Title: Cullin 1 (CUL1) in Sus scrofa [A0A286ZMM6]

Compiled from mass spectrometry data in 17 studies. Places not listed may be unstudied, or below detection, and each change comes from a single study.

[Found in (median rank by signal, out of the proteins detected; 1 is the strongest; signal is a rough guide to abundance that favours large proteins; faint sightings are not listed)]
- anterior pituitary cells [#980 of 6400 (1 study)]
- pituitary gland [#1500 of 6400 (1 study)]
- artery [#960 of 2100 (1 study)]
- left ventricle [#1500 of 5000 (1 study)]
- caudate nucleus [#1500 of 5100 (1 study)]
- granulosa cells [#1500 of 4300 (1 study)]
- right ventricle [#1600 of 5000 (1 study)]
- right atrium [#1700 of 5200 (1 study)]
- left atrium [#1700 of 5200 (1 study)]
- cerebral cortex [#1700 of 4600 (1 study)]
- peripheral blood mononuclear cells [#1400 of 2800 (1 study)]
- lung [#2000 of 6100 (1 study)]
- pancreatic ductal organoids [#2400 of 8300 (1 study)]
- endometrium [#2000 of 5100 (1 study)]
- pancreas [#2300 of 6500 (2 studies, 1600 to 3000)]
- longissimus dorsi muscle [#2300 of 5100 (1 study)]
- skeletal muscle [#2100 of 3000 (1 study)]
- kidney [#2300 of 3300 (1 study)]
- liver [#3000 of 5600 (1 study)]
- lung [#2900 of 4600 (1 study)]

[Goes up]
- 6 months vs 0 months old, large-body Lijiang pigs, in longissimus dorsi muscle of large-body Lijiang pigs: 1.6x (n=3)
- 6 months vs 0 months old, small-body Lijiang pigs, in longissimus dorsi muscle of small-body Lijiang pigs: 2x (n=3)